**Protein content of single vastus lateralis muscle fibres from adult men without diabetes [1-413 of 1241]**

Individual muscle fibres were isolated from vastus lateralis biopsies of adult male control participants, matched to men with type 2 diabetes. Each fibre was analysed on its own by label-free mass spectrometry, and slow (type I) and fast (type II) fibres are pooled here. The study examined whether myosin's energy-saving super-relaxed state and the sarcomere proteins around it are altered in type 2 diabetes.

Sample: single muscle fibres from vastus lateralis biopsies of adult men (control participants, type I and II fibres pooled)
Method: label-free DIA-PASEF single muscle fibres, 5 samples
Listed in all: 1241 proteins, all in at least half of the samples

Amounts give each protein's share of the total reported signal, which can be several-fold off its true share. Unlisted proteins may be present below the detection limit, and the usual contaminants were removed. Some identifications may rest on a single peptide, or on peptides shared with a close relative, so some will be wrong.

Actin, alpha skeletal muscle (ACTA1): 11%; Tropomyosin alpha-1 chain (TPM1): 7.9%; Myosin light chain 1/3, skeletal muscle isoform (MYL1): 4.5%; Myosin-7 (MYH7): 3.1%; Tropomyosin beta chain (TPM2): 2.5%; Tropomyosin alpha-3 chain (TPM3): 1.7%; Alpha-actinin-2 (ACTN2): 1.6%; Troponin T, fast skeletal muscle (TNNT3): 1.6%; Myosin-binding protein C, slow-type (MYBPC1): 1.5%; Creatine kinase M-type (CKM): 1.1%; Myosin-2 (MYH2): 1.1%; Histone H2A type 1-B/E (H2AC4): 1%; Myosin light chain 4 (MYL4): 0.97%; Myosin regulatory light chain 11 (MYL11): 0.88%; Glycogen phosphorylase, muscle form (PYGM): 0.87%; ATP synthase F(1) complex subunit alpha, mitochondrial (ATP5F1A): 0.8%.
ADP/ATP translocase 1 (SLC25A4): 0.8%; Myosin light chain 3 (MYL3): 0.72%; Sarcoplasmic/endoplasmic reticulum calcium ATPase 1 (ATP2A1): 0.7%; Myomesin-2 (MYOM2): 0.66%; Troponin C, skeletal muscle (TNNC2): 0.62%; Histone H2B type 1-K (H2BC12): 0.61%; Histone H4 (H4C1): 0.59%; Myozenin-1 (MYOZ1): 0.58%; Troponin I, slow skeletal muscle (TNNI1): 0.57%; Cytochrome c oxidase subunit 2 (MT-CO2): 0.55%; Myosin regulatory light chain 2, ventricular/cardiac muscle isoform (MYL2): 0.53%; ATP synthase F(1) complex subunit beta, mitochondrial (ATP5F1B): 0.49%; Titin (TTN): 0.47%; Kelch-like protein 41 (KLHL41): 0.47%; Troponin T, slow skeletal muscle (TNNT1): 0.45%; Desmin (DES): 0.42%.
Myosin-binding protein C, fast-type (MYBPC2): 0.41%; Myomesin-1 (MYOM1): 0.4%; Ubiquitin-ribosomal protein eS31 fusion protein (RPS27A): 0.39%; LIM domain-binding protein 3 (LDB3): 0.35%; Filamin-C (FLNC): 0.34%; PDZ and LIM domain protein 3 (PDLIM3): 0.33%; Nebulin (NEB): 0.32%; Cytochrome c oxidase subunit 7A1, mitochondrial (COX7A1): 0.31%; Glyceraldehyde-3-phosphate dehydrogenase (GAPDH): 0.31%; Alpha-actinin-3 (ACTN3): 0.3%; Calsequestrin-1 (CASQ1): 0.29%; PDZ and LIM domain protein 7 (PDLIM7): 0.29%; Very long-chain specific acyl-CoA dehydrogenase, mitochondrial (ACADVL): 0.29%; Thioredoxin-dependent peroxide reductase, mitochondrial (PRDX3): 0.29%; Thioredoxin (TXN): 0.27%; PDZ and LIM domain protein 5 (PDLIM5): 0.25%.
Troponin C, slow skeletal and cardiac muscles (TNNC1): 0.25%; Troponin I, fast skeletal muscle (TNNI2): 0.25%; Elongation factor 1-alpha 2 (EEF1A2): 0.25%; Lysozyme C (LYZ): 0.24%; Myoglobin (MB): 0.24%; Cytochrome b-c1 complex subunit Rieske, mitochondrial (UQCRFS1): 0.24%; Protein S100-A8 (S100A8): 0.24%; Cytochrome c oxidase subunit 4 isoform 1, mitochondrial (COX4I1): 0.23%; Sarcalumenin (SRL): 0.22%; Sarcoplasmic/endoplasmic reticulum calcium ATPase 2 (ATP2A2): 0.22%; Myosin-1 (MYH1): 0.21%; Cytochrome c oxidase subunit 5B, mitochondrial (COX5B): 0.2%; Pyruvate dehydrogenase E1 component subunit alpha, somatic form, mitochondrial (PDHA1): 0.2%; Heat shock protein beta-1 (HSPB1): 0.2%; Trifunctional enzyme subunit beta, mitochondrial (HADHB): 0.2%; Myotilin (MYOT): 0.2%.
Pyruvate dehydrogenase E1 component subunit beta, mitochondrial (PDHB): 0.2%; ATP synthase F(0) complex subunit f, mitochondrial (ATP5MF): 0.2%; Four and a half LIM domains protein 1 (FHL1): 0.2%; Cytochrome c1, heme protein, mitochondrial (CYC1): 0.2%; Actin, cytoplasmic 1 (ACTB): 0.19%; Cytochrome c oxidase subunit 5A, mitochondrial (COX5A): 0.19%; Cytochrome b-c1 complex subunit 9 (UQCR10): 0.19%; Heat shock protein beta-6 (HSPB6): 0.19%; Myozenin-2 (MYOZ2): 0.18%; Creatine kinase S-type, mitochondrial (CKMT2): 0.17%; Immunoglobulin heavy constant gamma 1 (IGHG1): 0.16%; Dihydrolipoyllysine-residue acetyltransferase component of pyruvate dehydrogenase complex, mitochondrial (DLAT): 0.16%; Regucalcin (RGN): 0.16%; Protein NipSnap homolog 2 (NIPSNAP2): 0.16%; NADH dehydrogenase [ubiquinone] 1 beta subcomplex subunit 4 (NDUFB4): 0.15%; Cytochrome c oxidase subunit NDUFA4 (NDUFA4): 0.14%.
Myosin light chain 6B (MYL6B): 0.14%; NADH-cytochrome b5 reductase 1 (CYB5R1): 0.14%; Immunoglobulin heavy constant alpha 1 (IGHA1): 0.14%; Telethonin (TCAP): 0.14%; Tropomodulin-4 (TMOD4): 0.13%; Glycogen debranching enzyme (AGL): 0.13%; Cytochrome c oxidase subunit 7C, mitochondrial (COX7C): 0.13%; T-complex protein 1 subunit gamma (CCT3): 0.13%; ATP synthase peripheral stalk subunit F6, mitochondrial (ATP5PF): 0.13%; Myosin-15 (MYH15): 0.13%; Rab GTPase-binding effector protein 1 (RABEP1): 0.13%; Synemin (SYNM): 0.13%; Cytochrome b-c1 complex subunit 1, mitochondrial (UQCRC1): 0.13%; Dihydrolipoyllysine-residue succinyltransferase component of 2-oxoglutarate dehydrogenase complex, mitochondrial (DLST): 0.13%; Prelamin-A/C (LMNA): 0.13%; Synaptophysin-like protein 2 (SYPL2): 0.12%.
Filamin-A (FLNA): 0.12%; Alpha-actinin-1 (ACTN1): 0.12%; 14-3-3 protein epsilon (YWHAE): 0.12%; Plectin (PLEC): 0.12%; NADH dehydrogenase [ubiquinone] iron-sulfur protein 3, mitochondrial (NDUFS3): 0.12%; Tubulin alpha-4A chain (TUBA4A): 0.12%; Succinate dehydrogenase [ubiquinone] iron-sulfur subunit, mitochondrial (SDHB): 0.12%; Myomesin-3 (MYOM3): 0.12%; Cytochrome c oxidase subunit 6C (COX6C): 0.12%; ATP synthase peripheral stalk subunit d, mitochondrial (ATP5PD): 0.12%; NAD(P) transhydrogenase, mitochondrial (NNT): 0.12%; Trifunctional enzyme subunit alpha, mitochondrial (HADHA): 0.12%; Dynein axonemal heavy chain 7 (DNAH7): 0.11%; NADH-cytochrome b5 reductase 3 (CYB5R3): 0.11%; Non-selective voltage-gated ion channel VDAC3 (VDAC3): 0.11%; Clustered mitochondria protein homolog (CLUH): 0.11%.
Solute carrier family 22 member 25 (SLC22A25): 0.11%, found in 4 of 5; Programmed cell death 6-interacting protein (PDCD6IP): 0.11%; Long-chain-fatty-acid--CoA ligase 1 (ACSL1): 0.11%; Ubiquinone biosynthesis protein COQ9, mitochondrial (COQ9): 0.11%; Zinc-alpha-2-glycoprotein (AZGP1): 0.11%; Electrogenic aspartate/glutamate antiporter SLC25A12, mitochondrial (SLC25A12): 0.11%; Obscurin (OBSCN): 0.1%; Synergin gamma (SYNRG): 0.1%; ATP synthase F(1) complex subunit gamma, mitochondrial (ATP5F1C): 0.1%; Solute carrier family 25 member 3 (SLC25A3): 0.1%; Myosin-13 (MYH13): 0.1%; Myosin-6 (MYH6): 0.1%, found in 4 of 5; ATP synthase F(0) complex subunit g, mitochondrial (ATP5MG): 0.1%; Cytochrome b-c1 complex subunit 7 (UQCRB): 0.099%; Protein disulfide-isomerase (P4HB): 0.099%; Fructose-bisphosphate aldolase A (ALDOA): 0.099%.
Myosin-7B (MYH7B): 0.098%; Four and a half LIM domains protein 3 (FHL3): 0.097%; ATP synthase F(0) complex subunit e, mitochondrial (ATP5ME): 0.097%; Pyruvate kinase PKM (PKM): 0.097%; Prenylcysteine oxidase 1 (PCYOX1): 0.097%; NADH dehydrogenase [ubiquinone] 1 beta subcomplex subunit 8, mitochondrial (NDUFB8): 0.096%; Cytochrome b-c1 complex subunit 2, mitochondrial (UQCRC2): 0.095%; Epoxide hydrolase 1 (EPHX1): 0.094%; Catalase (CAT): 0.094%; NADH dehydrogenase [ubiquinone] 1 alpha subcomplex subunit 5 (NDUFA5): 0.094%; Beta-actin-like protein 2 (ACTBL2): 0.092%; 2-oxoglutarate dehydrogenase complex component E1 (OGDH): 0.092%; Collagen alpha-1(III) chain (COL3A1): 0.092%; ATP synthase peripheral stalk subunit OSCP, mitochondrial (ATP5PO): 0.092%; Peroxiredoxin-1 (PRDX1): 0.09%; Ryanodine receptor 1 (RYR1): 0.09%.
L-lactate dehydrogenase A chain (LDHA): 0.09%; Calsequestrin-2 (CASQ2): 0.088%; Isocitrate dehydrogenase [NADP], mitochondrial (IDH2): 0.087%; Heat shock cognate 71 kDa protein (HSPA8): 0.087%; Apolipoprotein D (APOD): 0.087%; ATP synthase peripheral stalk subunit b, mitochondrial (ATP5PB): 0.087%; NADH dehydrogenase [ubiquinone] iron-sulfur protein 2, mitochondrial (NDUFS2): 0.085%; Non-selective voltage-gated ion channel VDAC1 (VDAC1): 0.083%; Non-selective voltage-gated ion channel VDAC2 (VDAC2): 0.083%; Collagen alpha-3(VI) chain (COL6A3): 0.083%; Peroxiredoxin-2 (PRDX2): 0.082%; Ubiquitin carboxyl-terminal hydrolase 28 (USP28): 0.082%; Tubulin alpha-1B chain (TUBA1B): 0.081%; Bleomycin hydrolase (BLMH): 0.079%; NADH dehydrogenase [ubiquinone] 1 beta subcomplex subunit 10 (NDUFB10): 0.079%; Mitochondrial 2-oxoglutarate/malate carrier protein (SLC25A11): 0.078%.
Alpha-crystallin B chain (CRYAB): 0.078%; Cathepsin D (CTSD): 0.077%; Cathepsin B (CTSB): 0.076%; NADH dehydrogenase [ubiquinone] 1 subunit C1, mitochondrial (NDUFC1): 0.076%; Tubulin beta-4B chain (TUBB4B): 0.075%; Annexin A2 (ANXA2): 0.074%; Aspartate aminotransferase, mitochondrial (GOT2): 0.073%; NADH dehydrogenase [ubiquinone] flavoprotein 1, mitochondrial (NDUFV1): 0.072%; CD9 antigen (CD9): 0.071%; NADH dehydrogenase [ubiquinone] iron-sulfur protein 5 (NDUFS5): 0.071%; Nucleolar protein 6 (NOL6): 0.071%; Heat shock protein HSP 90-beta (HSP90AB1): 0.07%; Galectin-1 (LGALS1): 0.07%; Myosin light chain kinase 2, skeletal/cardiac muscle (MYLK2): 0.069%; Dystrophin (DMD): 0.069%; Protein-arginine deiminase type-2 (PADI2): 0.069%.
AMP deaminase 1 (AMPD1): 0.068%; Reticulon-2 (RTN2): 0.067%; Carbonic anhydrase 3 (CA3): 0.067%; DNA polymerase subunit gamma-1 (POLG): 0.067%; Peroxiredoxin-6 (PRDX6): 0.066%; Nitric oxide synthase-interacting protein (NOSIP): 0.066%; Ras-related protein Rab-12 (RAB12): 0.066%; POTE ankyrin domain family member F (POTEF): 0.065%; MICOS complex subunit MIC60 (IMMT): 0.065%; Vimentin (VIM): 0.065%; Succinate dehydrogenase [ubiquinone] flavoprotein subunit, mitochondrial (SDHA): 0.065%; Basigin (BSG): 0.064%; Heat shock protein beta-3 (HSPB3): 0.064%, found in 4 of 5; Annexin A6 (ANXA6): 0.064%; Dysferlin (DYSF): 0.064%; Voltage-dependent calcium channel subunit alpha-2/delta-1 (CACNA2D1): 0.063%.
Lysosome-associated membrane glycoprotein 2 (LAMP2): 0.063%; F-actin-capping protein subunit beta (CAPZB): 0.063%; NADH dehydrogenase [ubiquinone] 1 alpha subcomplex subunit 9, mitochondrial (NDUFA9): 0.063%; Small ribosomal subunit protein uS13 (RPS18): 0.063%; ATP synthase F(0) complex subunit k, mitochondrial (ATP5MK): 0.062%; NADH dehydrogenase [ubiquinone] 1 subunit C2 (NDUFC2): 0.062%; Atypical kinase COQ8A, mitochondrial (COQ8A): 0.062%; ATP synthase F(0) complex subunit 8 (MT-ATP8): 0.062%; Prohibitin 1 (PHB1): 0.061%; Protein FAM162A (FAM162A): 0.061%; Transitional endoplasmic reticulum ATPase (VCP): 0.06%; NADH-ubiquinone oxidoreductase 75 kDa subunit, mitochondrial (NDUFS1): 0.06%; Aconitate hydratase, mitochondrial (ACO2): 0.059%; Proteasome subunit beta type-7 (PSMB7): 0.059%; Tripartite motif-containing protein 72 (TRIM72): 0.059%; Sarcoplasmic reticulum histidine-rich calcium-binding protein (HRC): 0.059%.
NADH dehydrogenase [ubiquinone] 1 beta subcomplex subunit 3 (NDUFB3): 0.058%; 14-3-3 protein gamma (YWHAG): 0.058%; Cytochrome b-c1 complex subunit 8 (UQCRQ): 0.058%; Adenylyl cyclase-associated protein 2 (CAP2): 0.057%; Coenzyme Q-binding protein COQ10 homolog A, mitochondrial (COQ10A): 0.057%; NADH dehydrogenase [ubiquinone] 1 alpha subcomplex subunit 13 (NDUFA13): 0.056%; NADH dehydrogenase [ubiquinone] 1 alpha subcomplex subunit 10, mitochondrial (NDUFA10): 0.055%; Neuroblast differentiation-associated protein AHNAK (AHNAK): 0.055%; Mitogen-activated protein kinase 1 (MAPK1): 0.055%, found in 4 of 5; Myc box-dependent-interacting protein 1 (BIN1): 0.054%; NADH dehydrogenase [ubiquinone] 1 beta subcomplex subunit 1 (NDUFB1): 0.054%; Prefoldin subunit 4 (PFDN4): 0.054%, found in 4 of 5; SH3 domain-binding glutamic acid-rich protein (SH3BGR): 0.054%; Alpha-sarcoglycan (SGCA): 0.053%; Acyl carrier protein, mitochondrial (NDUFAB1): 0.053%; Dihydrolipoyl dehydrogenase, mitochondrial (DLD): 0.053%.
Kelch-like protein 40 (KLHL40): 0.053%; Collagen alpha-1(VI) chain (COL6A1): 0.052%; 10 kDa heat shock protein, mitochondrial (HSPE1): 0.052%; Intraflagellar transport protein 70B (IFT70B): 0.052%; Medium-chain specific acyl-CoA dehydrogenase, mitochondrial (ACADM): 0.052%; Cytochrome b5 type B (CYB5B): 0.052%; Immunoglobulin heavy constant gamma 2 (IGHG2): 0.051%; Carnitine O-acetyltransferase (CRAT): 0.051%; Heat shock 70 kDa protein 1A (HSPA1A): 0.051%; VPS35 endosomal protein-sorting factor-like (VPS35L): 0.05%; Basement membrane-specific heparan sulfate proteoglycan core protein (HSPG2): 0.05%; Glycerol-3-phosphate dehydrogenase [NAD(+)], cytoplasmic (GPD1): 0.05%; Myozenin-3 (MYOZ3): 0.05%; Prohibitin-2 (PHB2): 0.05%; Sodium/potassium-transporting ATPase subunit alpha-2 (ATP1A2): 0.05%; Citrate synthase, mitochondrial (CS): 0.05%.
Collagen alpha-2(VI) chain (COL6A2): 0.05%; NADH dehydrogenase [ubiquinone] iron-sulfur protein 7, mitochondrial (NDUFS7): 0.05%; Xin actin-binding repeat-containing protein 1 (XIRP1): 0.049%; NADH dehydrogenase [ubiquinone] 1 alpha subcomplex subunit 8 (NDUFA8): 0.049%; Ras-related protein Rab-1B (RAB1B): 0.049%; Centromere protein F (CENPF): 0.048%; Junction plakoglobin (JUP): 0.048%; Complement C3 (C3): 0.047%; Vesicle-associated membrane protein-associated protein A (VAPA): 0.047%; Lamin-B2 (LMNB2): 0.047%; Mimecan (OGN): 0.047%; Elongation factor 2 (EEF2): 0.046%; NADH dehydrogenase [ubiquinone] 1 beta subcomplex subunit 5, mitochondrial (NDUFB5): 0.046%; Glutathione S-transferase 3, mitochondrial (MGST3): 0.046%; NADH dehydrogenase [ubiquinone] 1 alpha subcomplex subunit 11 (NDUFA11): 0.046%; Adenylate kinase isoenzyme 1 (AK1): 0.045%.
Mast cell carboxypeptidase A (CPA3): 0.045%; Vasodilator-stimulated phosphoprotein (VASP): 0.045%, found in 4 of 5; Endoplasmic reticulum chaperone BiP (HSPA5): 0.045%; NADH dehydrogenase [ubiquinone] flavoprotein 2, mitochondrial (NDUFV2): 0.045%; Utrophin (UTRN): 0.045%, found in 3 of 5; Fibrinogen beta chain (FGB): 0.045%; Hydroxyacyl-coenzyme A dehydrogenase, mitochondrial (HADH): 0.044%; Elongation factor 1-gamma (EEF1G): 0.044%; Lactotransferrin (LTF): 0.044%; FUN14 domain-containing protein 2 (FUNDC2): 0.044%; Acetyl-CoA acetyltransferase, mitochondrial (ACAT1): 0.044%; Reticulon-4 (RTN4): 0.043%; Collagen alpha-2(IV) chain (COL4A2): 0.043%; Laminin subunit beta-2 (LAMB2): 0.043%; Glucose-6-phosphate isomerase (GPI): 0.043%; NADH dehydrogenase [ubiquinone] iron-sulfur protein 8, mitochondrial (NDUFS8): 0.043%.
Perilipin-5 (PLIN5): 0.042%, found in 4 of 5; F-actin-capping protein subunit alpha-2 (CAPZA2): 0.042%; Elongation factor Tu, mitochondrial (TUFM): 0.042%; Hexokinase-1 (HK1): 0.042%; NADH dehydrogenase [ubiquinone] 1 beta subcomplex subunit 9 (NDUFB9): 0.042%; Alpha-enolase (ENO1): 0.042%; Copine-3 (CPNE3): 0.042%, found in 4 of 5; Glycerol-3-phosphate dehydrogenase, mitochondrial (GPD2): 0.041%; PH-interacting protein (PHIP): 0.041%; Beta-enolase (ENO3): 0.04%; Small ribosomal subunit protein eS19 (RPS19): 0.04%; Large ribosomal subunit protein uL5 (RPL11): 0.04%; Proteasome subunit alpha type-4 (PSMA4): 0.04%; Short-chain specific acyl-CoA dehydrogenase, mitochondrial (ACADS): 0.04%; Histone-lysine N-methyltransferase SMYD1 (SMYD1): 0.04%; Malate dehydrogenase, mitochondrial (MDH2): 0.039%.
NADH dehydrogenase [ubiquinone] 1 alpha subcomplex subunit 2 (NDUFA2): 0.039%; Proteasome subunit alpha type-7 (PSMA7): 0.039%; Small ribosomal subunit protein uS4 (RPS9): 0.039%; Fatty acid-binding protein 5 (FABP5): 0.039%; NADH dehydrogenase [ubiquinone] 1 alpha subcomplex subunit 6 (NDUFA6): 0.039%; Large ribosomal subunit protein P2 (RPLP2): 0.039%; Heterogeneous nuclear ribonucleoproteins A2/B1 (HNRNPA2B1): 0.038%; Calpain-1 catalytic subunit (CAPN1): 0.038%; Cytochrome b-c1 complex subunit 6, mitochondrial (UQCRH): 0.038%, found in 4 of 5; EH domain-containing protein 2 (EHD2): 0.038%; Phosphorylase b kinase regulatory subunit beta (PHKB): 0.038%; Fatty acid-binding protein, adipocyte (FABP4): 0.038%; Cytochrome c oxidase subunit 1 (MT-CO1): 0.038%, found in 4 of 5; Large ribosomal subunit protein eL27 (RPL27): 0.038%; Pro-cathepsin H (CTSH): 0.037%; Apolipoprotein A-I (APOA1): 0.037%.
Amine oxidase [flavin-containing] B (MAOB): 0.037%; Carbonic anhydrase 2 (CA2): 0.037%; Fatty acid-binding protein, heart (FABP3): 0.037%; Probable non-functional immunoglobulin kappa variable 3-7 (IGKV3-7): 0.037%; Collagen alpha-1(I) chain (COL1A1): 0.036%; Protein flightless-1 homolog (FLII): 0.036%, found in 4 of 5; Sodium/potassium-transporting ATPase subunit beta-1 (ATP1B1): 0.036%; ATP synthase F(0) complex subunit a (MT-ATP6): 0.036%; Phosphoglycerate mutase 2 (PGAM2): 0.036%; Proteasome subunit alpha type-1 (PSMA1): 0.036%; MICOS complex subunit MIC19 (CHCHD3): 0.036%; Single-stranded DNA-binding protein, mitochondrial (SSBP1): 0.036%; Heat shock protein beta-7 (HSPB7): 0.036%; Calpain small subunit 1 (CAPNS1): 0.036%; Nidogen-1 (NID1): 0.035%; Collagen alpha-1(XV) chain (COL15A1): 0.035%.
Fibrillin-1 (FBN1): 0.035%; Phosphoglucomutase-1 (PGM1): 0.035%; Fibrinogen gamma chain (FGG): 0.035%; Starch-binding domain-containing protein 1 (STBD1): 0.035%; Ras-related C3 botulinum toxin substrate 1 (RAC1): 0.035%; Mitochondrial pyruvate carrier 2 (MPC2): 0.035%; Heat shock protein beta-2 (HSPB2): 0.035%, found in 4 of 5; Symplekin (SYMPK): 0.035%, found in 4 of 5; 2,4-dienoyl-CoA reductase [(3E)-enoyl-CoA-producing], mitochondrial (DECR1): 0.035%; Cytochrome b-c1 complex subunit 10 (UQCR11): 0.035%; Synaptopodin-2 (SYNPO2): 0.035%; Synaptopodin 2-like protein (SYNPO2L): 0.035%; Cyclin-dependent kinase 5 (CDK5): 0.035%, found in 4 of 5; Glycogen [starch] synthase, muscle (GYS1): 0.035%; Superoxide dismutase [Cu-Zn] (SOD1): 0.035%; Dihydropyrimidinase-related protein 3 (DPYSL3): 0.035%, found in 4 of 5.
Vinculin (VCL): 0.034%; Cullin-4A (CUL4A): 0.034%, found in 4 of 5; Electron transfer flavoprotein-ubiquinone oxidoreductase, mitochondrial (ETFDH): 0.034%, found in 4 of 5; Dehydrogenase/reductase SDR family member 7 (DHRS7): 0.034%; Cytoplasmic dynein 1 heavy chain 1 (DYNC1H1): 0.034%; Triosephosphate isomerase (TPI1): 0.034%; Gelsolin (GSN): 0.034%; Saccharopine dehydrogenase-like oxidoreductase (SCCPDH): 0.033%; Heat shock protein HSP 90-alpha (HSP90AA1): 0.033%; Junctional sarcoplasmic reticulum protein 1 (JSRP1): 0.033%; Kinase suppressor of Ras 2 (KSR2): 0.033%, found in 4 of 5; FH1/FH2 domain-containing protein 1 (FHOD1): 0.033%; Sorting and assembly machinery component 50 homolog (SAMM50): 0.033%; Vesicle-associated membrane protein-associated protein B/C (VAPB): 0.033%; Voltage-gated monoatomic cation channel TMEM109 (TMEM109): 0.033%; Protein kinase C and casein kinase substrate in neurons protein 3 (PACSIN3): 0.033%.
Malate dehydrogenase, cytoplasmic (MDH1): 0.033%; Ubiquinone biosynthesis O-methyltransferase, mitochondrial (COQ3): 0.033%; Alpha-1-acid glycoprotein 1 (ORM1): 0.032%; Endonuclease domain-containing 1 protein (ENDOD1): 0.032%; PRA1 family protein 3 (ARL6IP5): 0.032%; Histone H1.0 (H1-0): 0.032%; Puromycin-sensitive aminopeptidase (NPEPPS): 0.032%; Laminin subunit alpha-2 (LAMA2): 0.032%; Neugrin (NGRN): 0.032%; Zinc finger CCCH domain-containing protein 8 (ZC3H8): 0.032%; Protein phosphatase 1 regulatory subunit 3A (PPP1R3A): 0.032%; Golgin subfamily A member 4 (GOLGA4): 0.031%, found in 4 of 5; Cytochrome b (MT-CYB): 0.031%; Cell division cycle 5-like protein (CDC5L): 0.031%, found in 4 of 5; Small COPII coat GTPase SAR1B (SAR1B): 0.031%; NADH-ubiquinone oxidoreductase chain 2 (MT-ND2): 0.031%.
SH3 and cysteine-rich domain-containing protein 3 (STAC3): 0.031%; Ribosomal protein uL24-like (RPL26L1): 0.031%; NADH dehydrogenase [ubiquinone] 1 alpha subcomplex subunit 7 (NDUFA7): 0.031%; PDZ and LIM domain protein 1 (PDLIM1): 0.031%, found in 4 of 5; Proline-rich basic protein 1 (PROB1): 0.031%, found in 4 of 5; Nucleosome assembly protein 1-like 4 (NAP1L4): 0.031%; Putative hydroxypyruvate isomerase (HYI): 0.031%; Importin-5 (IPO5): 0.031%; Aldehyde dehydrogenase, mitochondrial (ALDH2): 0.031%; Phosphoglycerate kinase 1 (PGK1): 0.031%; Nexilin (NEXN): 0.031%; Cofilin-1 (CFL1): 0.031%; Guanine nucleotide-binding protein G(I)/G(S)/G(T) subunit beta-2 (GNB2): 0.03%, found in 4 of 5; Hemoglobin subunit gamma-1 (HBG1): 0.03%, found in 3 of 5; Leucine-rich PPR motif-containing protein, mitochondrial (LRPPRC): 0.03%; Histone H1.2 (H1-2): 0.03%.
Proteasome subunit alpha type-5 (PSMA5): 0.03%; Perilipin-4 (PLIN4): 0.03%; Large ribosomal subunit protein uL15 (RPL27A): 0.03%, found in 4 of 5; Aspartate aminotransferase, cytoplasmic (GOT1): 0.03%; Membrane-associated progesterone receptor component 2 (PGRMC2): 0.03%; Heterogeneous nuclear ribonucleoprotein Q (SYNCRIP): 0.03%; Extended synaptotagmin-2 (ESYT2): 0.03%; Heat shock protein beta-8 (HSPB8): 0.03%; Haptoglobin (HP): 0.03%; Dolichyl-diphosphooligosaccharide--protein glycosyltransferase 48 kDa subunit (DDOST): 0.03%; Eukaryotic translation initiation factor 5A-1 (EIF5A): 0.03%; Calumenin (CALU): 0.03%; Proteasome subunit beta type-1 (PSMB1): 0.029%; Major vault protein (MVP): 0.029%; Alpha-1-antitrypsin (SERPINA1): 0.029%; ATP-dependent 6-phosphofructokinase, muscle type (PFKM): 0.029%.
Apoptosis-inducing factor 1, mitochondrial (AIFM1): 0.028%; OCIA domain-containing protein 1 (OCIAD1): 0.028%; Serine/arginine-rich splicing factor 1 (SRSF1): 0.028%; Elongation factor 1-delta (EEF1D): 0.028%; Glycogen phosphorylase, brain form (PYGB): 0.028%; Translocon-associated protein subunit alpha (SSR1): 0.028%; Ras-related protein Ral-A (RALA): 0.028%; Myosin-9 (MYH9): 0.028%; cAMP-dependent protein kinase catalytic subunit alpha (PRKACA): 0.028%; Carboxymethylenebutenolidase homolog (CMBL): 0.028%; Calcium/calmodulin-dependent protein kinase type II subunit alpha (CAMK2A): 0.027%; Isocitrate dehydrogenase [NAD] subunit alpha, mitochondrial (IDH3A): 0.027%; T-complex protein 1 subunit zeta (CCT6A): 0.027%, found in 4 of 5.

The list is led by the contractile machinery: skeletal actin, tropomyosins, myosin light chains, troponins and Z-disc proteins such as alpha-actinin-2. Because slow and fast fibres are pooled, slow isoforms (MYH7, TNNI1, TNNT1, MYBPC1) appear alongside fast ones (MYH2, TNNT3, MYBPC2).